== Anthranilate synthase component 1 (trpE) in Bacillus subtilis ==

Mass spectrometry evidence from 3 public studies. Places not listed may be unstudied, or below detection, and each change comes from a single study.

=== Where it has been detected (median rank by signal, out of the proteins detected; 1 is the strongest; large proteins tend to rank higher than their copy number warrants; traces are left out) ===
• pellicle biofilm | rank 270 of 2500 (1 study)

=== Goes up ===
• Bacillus subtilis strain 168 (KM0) cells grown in mineral salt medium; 75 g/L surfactin (10 min) vs untreated: quantified only in surfactin 10 min (n=3)
• Bacillus subtilis cultures grown in LB medium at 37 °C; ymcA deletion vs wild type, before heat shock: quantified only in ymcA 0 min (n=3)
• Bacillus subtilis 168 cells grown in LB; transition phase vs late exponential phase, ymcA deletion: quantified only in ΔymcA transition (n=4)

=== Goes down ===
• pellicle biofilm of Bacillus subtilis NCIB 3610; 20 h vs 8 h of biofilm growth: 4.3× (n=3)
• pellicle biofilm of Bacillus subtilis NCIB 3610; 32 h vs 8 h of biofilm growth: 5.6× (n=3)